Title: LZIC, Leucine zipper and CTNNBIP1 domain containing, Sus scrofa

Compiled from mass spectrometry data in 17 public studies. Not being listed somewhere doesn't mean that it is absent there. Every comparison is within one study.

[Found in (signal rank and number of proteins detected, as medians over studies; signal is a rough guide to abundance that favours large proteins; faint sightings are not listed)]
skeletal muscle [#280 of 780 (1 study)]
longissimus dorsi muscle [#950 of 5100 (1 study)]
pancreatic ductal organoids [#1700 of 8300 (1 study)]
pancreas [#1600 of 6900 (1 study)]
heart left ventricle [#1200 of 3500 (1 study)]
fermented sausage (Sus scrofa with Lactococcus lactis) [#910 of 1900 (1 study)]
lung [#1600 of 4600 (1 study)]
peripheral blood mononuclear cells [#1300 of 2800 (1 study)]
endometrium [#1900 of 5100 (1 study)]
lung lower lobe [#1700 of 3200 (1 study)]
cerebral cortex [#2100 of 4600 (1 study)]
airway leukocytes [#1500 of 2400 (1 study)]
skeletal muscle [#1800 of 3000 (1 study)]
kidney [#2100 of 3300 (1 study)]
anterior pituitary cells [#2900 of 6400 (1 study)]
liver [#2800 of 5600 (1 study)]
caudate nucleus [#2700 of 5100 (1 study)]
stomach pylorus [#2100 of 3000 (1 study)]